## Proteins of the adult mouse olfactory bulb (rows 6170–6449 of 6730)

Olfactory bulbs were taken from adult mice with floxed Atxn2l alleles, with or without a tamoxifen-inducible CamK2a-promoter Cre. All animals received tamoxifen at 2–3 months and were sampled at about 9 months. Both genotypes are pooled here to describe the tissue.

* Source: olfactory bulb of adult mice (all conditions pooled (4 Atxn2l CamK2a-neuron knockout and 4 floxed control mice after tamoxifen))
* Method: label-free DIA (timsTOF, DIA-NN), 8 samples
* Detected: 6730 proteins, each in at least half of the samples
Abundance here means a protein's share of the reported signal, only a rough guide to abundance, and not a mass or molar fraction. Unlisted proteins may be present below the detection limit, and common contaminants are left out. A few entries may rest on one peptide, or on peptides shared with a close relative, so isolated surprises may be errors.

6170. ATP6V0A2 [3.9 ppm]
6171. RWDD4 [3.9 ppm]
6172. RSBN1L [3.9 ppm]
6173. FAM13A [3.9 ppm]
6174. MGP [3.9 ppm]
6175. CNPY4 [3.9 ppm]
6176. AATF [3.9 ppm]
6177. SNX8 [3.8 ppm]
6178. AOX1 [3.8 ppm]
6179. DCDC2 [3.8 ppm]
6180. DNAJC17 [3.8 ppm]
6181. DENND4A [3.8 ppm]
6182. INSYN1 [3.8 ppm]
6183. KCTD5 [3.8 ppm]
6184. BRD9 [3.8 ppm]
6185. TBRG4 [3.8 ppm]
6186. SERPINF2 [3.8 ppm]
6187. BTBD1 [3.8 ppm]
6188. PIAS2 [3.8 ppm]
6189. RFC1 [3.8 ppm]
6190. GARRE1 [3.8 ppm]
6191. FGD6 [3.8 ppm]
6192. CDK12 [3.8 ppm]
6193. F2 [3.8 ppm]
6194. PTPN13 [3.8 ppm]
6195. ZNF598 [3.8 ppm]
6196. GAN [3.8 ppm]
6197. ANAPC11 [3.8 ppm]
6198. BICRA [3.8 ppm]
6199. BMP2K [3.8 ppm]
6200. ANO4 [3.8 ppm]
6201. UBE2W [3.8 ppm]
6202. MVK [3.8 ppm]
6203. SPIRE2 [3.8 ppm]
6204. CTSF [3.8 ppm]
6205. ALK [3.7 ppm]
6206. TOMM5 [3.7 ppm]
6207. LRRN2 [3.7 ppm]
6208. ALDH1L2 [3.7 ppm]
6209. CHAC2 [3.7 ppm]
6210. TAF5 [3.7 ppm]
6211. KICS2 [3.7 ppm]
6212. HS6ST1 [3.7 ppm]
6213. SARS2 [3.7 ppm]
6214. PRKRIP1 [3.7 ppm]
6215. PLXDC2 [3.7 ppm]
6216. SUMF1 [3.7 ppm]
6217. RAB43 [3.7 ppm]
6218. CRIPT [3.7 ppm]
6219. PRR14 [3.7 ppm]
6220. TRIM45 [3.7 ppm]
6221. TAF7 [3.7 ppm]
6222. OTOF [3.7 ppm]
6223. ZC3H12C [3.7 ppm]
6224. RERG [3.7 ppm]
6225. GLMN [3.7 ppm]
6226. IGDCC4 [3.7 ppm]
6227. SIRT4 [3.7 ppm]
6228. ZNF622 [3.7 ppm]
6229. ENTPD2 [3.6 ppm]
6230. NALCN [3.6 ppm]
6231. NAGK [3.6 ppm]
6232. SMOX [3.6 ppm]
6233. SYNE2 [3.6 ppm]
6234. PLEKHM3 [3.6 ppm]
6235. GLRA3 [3.6 ppm]
6236. ADA [3.6 ppm]
6237. CRLF3 [3.6 ppm]
6238. TMEM106B, Transmembrane protein 106B from Sarcophilus harrisii [3.6 ppm]
6239. ZIC2 [3.6 ppm]
6240. SEMA3E [3.6 ppm]
6241. ORAI2 [3.6 ppm]
6242. SALL3 [3.6 ppm]
6243. CDH20 [3.6 ppm]
6244. NOL10 [3.6 ppm]
6245. MAGED1 [3.6 ppm]
6246. BRD7 [3.6 ppm]
6247. JMJD1C [3.6 ppm]
6248. CDIP1 [3.6 ppm]
6249. ERMP1 [3.6 ppm]
6250. METTL16 [3.6 ppm]
6251. CLUAP1 [3.6 ppm]
6252. LONRF2 [3.6 ppm]
6253. ING2 [3.5 ppm]
6254. RNF157 [3.5 ppm]
6255. PCYOX1L [3.5 ppm]
6256. FNIP1 [3.5 ppm]
6257. EI24 [3.5 ppm]
6258. BBS4 [3.5 ppm]
6259. HMCES [3.5 ppm]
6260. TPP1 [3.5 ppm]
6261. DUSP12 [3.5 ppm]
6262. TCAIM [3.5 ppm]
6263. GBP7 [3.5 ppm]
6264. RAB40C [3.5 ppm]
6265. MYO5C [3.5 ppm]
6266. MSH3 [3.5 ppm]
6267. PHLPP2 [3.5 ppm]
6268. FBXW11 [3.5 ppm]
6269. GOLIM4 [3.5 ppm]
6270. NSA2 [3.5 ppm]
6271. SCRIB [3.5 ppm]
6272. DDX54 [3.5 ppm]
6273. ZHX2 [3.5 ppm]
6274. CHRM4 [3.5 ppm]
6275. RDH10 [3.5 ppm]
6276. RCOR2 [3.5 ppm]
6277. THAP12 [3.5 ppm]
6278. NSD2 [3.4 ppm]
6279. SFSWAP [3.4 ppm]
6280. STARD3 [3.4 ppm]
6281. ANKH [3.4 ppm]
6282. GDF11 [3.4 ppm]
6283. CLK3 [3.4 ppm]
6284. SIGIRR [3.4 ppm]
6285. CALY [3.4 ppm]
6286. SMPDL3B [3.4 ppm]
6287. ZBTB16 [3.4 ppm]
6288. ZFAND5 [3.4 ppm]
6289. NUDT16L1 [3.4 ppm]
6290. DPY19L1 [3.4 ppm]
6291. FNBP4 [3.4 ppm]
6292. BCAR3 [3.4 ppm]
6293. SLC9A8 [3.4 ppm]
6294. RINT1 [3.4 ppm]
6295. WDR74 [3.4 ppm]
6296. TLK1 [3.4 ppm]
6297. MAPK4 [3.4 ppm]
6298. STARD5 [3.4 ppm]
6299. FBXW5 [3.4 ppm]
6300. NOTCH2 [3.4 ppm]
6301. VWC2 [3.4 ppm]
6302. LSM5 [3.4 ppm]
6303. MYL4 [3.4 ppm]
6304. MSL3 [3.4 ppm]
6305. BBS5 [3.4 ppm]
6306. JPH4 [3.4 ppm]
6307. SETD1B [3.3 ppm]
6308. KLHL4 [3.3 ppm]
6309. ARHGEF40 [3.3 ppm]
6310. TADA1 [3.3 ppm]
6311. SMYD2 [3.3 ppm]
6312. SPHK2 [3.3 ppm]
6313. ARMC9 [3.3 ppm]
6314. UCK2 [3.3 ppm]
6315. DHX40 [3.3 ppm]
6316. ATXN7L3 [3.3 ppm]
6317. DDX59 [3.3 ppm]
6318. ANKDD1A [3.3 ppm]
6319. DNAJB9 [3.3 ppm]
6320. SAP30BP [3.3 ppm]
6321. PGAP4 [3.3 ppm]
6322. ZNF260 [3.3 ppm]
6323. PEX1 [3.3 ppm]
6324. NUDT3 [3.3 ppm]
6325. C1orf122, Chromosome 1 open reading frame 122 from Balaenoptera musculus [3.3 ppm]
6326. ARL4C [3.3 ppm]
6327. RMDN1 [3.3 ppm]
6328. TMEM230, Transmembrane protein 230 from Trichinella britovi [3.3 ppm]
6329. C1orf21 [3.3 ppm]
6330. CBFA2T2 [3.3 ppm]
6331. SLC36A1 [3.3 ppm]
6332. PCGF2 [3.3 ppm]
6333. PHLDB2 [3.3 ppm]
6334. ZNF346 [3.3 ppm]
6335. SKI [3.2 ppm]
6336. UEVLD [3.2 ppm]
6337. MAN1A1 [3.2 ppm]
6338. ZDHHC13 [3.2 ppm]
6339. TAB3 [3.2 ppm]
6340. UCP2 [3.2 ppm]
6341. RTL6 [3.2 ppm]
6342. SLC31A1 [3.2 ppm]
6343. KPNA5 [3.2 ppm]
6344. SYTL5 [3.2 ppm]
6345. AHSA2P [3.2 ppm]
6346. EPHB6 [3.2 ppm]
6347. CASP9 [3.2 ppm]
6348. MCRS1 [3.2 ppm]
6349. CTDSPL [3.2 ppm]
6350. KBTBD4 [3.2 ppm]
6351. ENC1 [3.2 ppm]
6352. THEM6 [3.2 ppm]
6353. FHOD1 [3.2 ppm]
6354. SIDT2 [3.2 ppm]
6355. GTF2H5 [3.2 ppm]
6356. ACTA1 [3.1 ppm]
6357. GCHFR [3.1 ppm]
6358. PIK3C2B [3.1 ppm]
6359. PLD1 [3.1 ppm]
6360. SOGA1 [3.1 ppm]
6361. Ccdc184, Coiled-coil domain containing 184 from Nannospalax galili [3.1 ppm]
6362. CA7 [3.1 ppm]
6363. SLIT3 [3.1 ppm]
6364. PDF [3.1 ppm]
6365. LRIG1 [3.1 ppm]
6366. DTNBP1 [3.1 ppm]
6367. CASC3 [3.1 ppm]
6368. Fam131a, Family with sequence similarity 131, member A from Cricetulus griseus [3.1 ppm]
6369. CDH18 [3.1 ppm]
6370. ELF2 [3.1 ppm]
6371. RERE [3.1 ppm]
6372. UBE2F [3.1 ppm]
6373. DNMT3A [3.1 ppm]
6374. RBPMS [3.1 ppm]
6375. SMG5 [3.1 ppm]
6376. PARD6A [3 ppm]
6377. KDM5A [3 ppm]
6378. P2RY1 [3 ppm]
6379. PUM3 [3 ppm]
6380. FBXL4 [3 ppm]
6381. VIRMA [3 ppm]
6382. SLC5A7 [3 ppm]
6383. GATAD1 [3 ppm]
6384. SET [3 ppm]
6385. ANKRD27 [3 ppm]
6386. WDR18 [3 ppm]
6387. DDX18 [3 ppm]
6388. ANAPC16 [3 ppm]
6389. ZYX [3 ppm]
6390. ABTB2 [2.9 ppm]
6391. TTC19 [2.9 ppm]
6392. XKR6 [2.9 ppm]
6393. GUSB [2.9 ppm]
6394. HLTF [2.9 ppm]
6395. SAMD8 [2.9 ppm]
6396. NBEAL1 [2.9 ppm]
6397. FCHO1 [2.9 ppm]
6398. FAM76B [2.9 ppm]
6399. ZNF865 [2.9 ppm]
6400. WWC2 [2.9 ppm]
6401. PHKG2 [2.9 ppm]
6402. ITIH1 [2.9 ppm]
6403. E2F4 [2.9 ppm]
6404. TRIM37 [2.9 ppm]
6405. PRKN [2.9 ppm]
6406. COG6 [2.9 ppm]
6407. CPTP [2.9 ppm]
6408. CASP7 [2.9 ppm]
6409. KCTD3 [2.8 ppm]
6410. RBPJ [2.8 ppm]
6411. TMEM67 [2.8 ppm]
6412. SSNA1 [2.8 ppm]
6413. UQCR10 [2.8 ppm]
6414. EZH1 [2.8 ppm]
6415. SYT10 [2.8 ppm]
6416. CCS [2.8 ppm]
6417. FMNL3 [2.8 ppm]
6418. POMP [2.8 ppm]
6419. DAZAP2 [2.8 ppm]
6420. CDK2AP1 [2.8 ppm]
6421. CYP2A6 [2.8 ppm]
6422. DNAAF9 [2.8 ppm]
6423. ACE [2.8 ppm]
6424. HGH1 [2.8 ppm]
6425. KDM3A [2.8 ppm]
6426. CXCL12 [2.8 ppm]
6427. ZMIZ1 [2.7 ppm]
6428. PAN2 [2.7 ppm]
6429. ASF1A [2.7 ppm]
6430. CEP97 [2.7 ppm]
6431. IRS1 [2.7 ppm]
6432. SLC7A8 [2.7 ppm]
6433. NXT1 [2.7 ppm]
6434. TRIP6 [2.7 ppm]
6435. FSTL1 [2.7 ppm]
6436. MAST2 [2.7 ppm]
6437. ZNF146 [2.7 ppm]
6438. DCAF13 [2.7 ppm]
6439. FRMPD1 [2.7 ppm]
6440. CAND2 [2.7 ppm]
6441. POLD2 [2.7 ppm]
6442. SHB [2.7 ppm]
6443. CSMD1 [2.7 ppm]
6444. LRRC4 [2.7 ppm]
6445. RNPC3 [2.7 ppm]
6446. RRP12 [2.7 ppm]
6447. MEX3C [2.7 ppm]
6448. YEATS2 [2.6 ppm]
6449. NSMAF [2.6 ppm]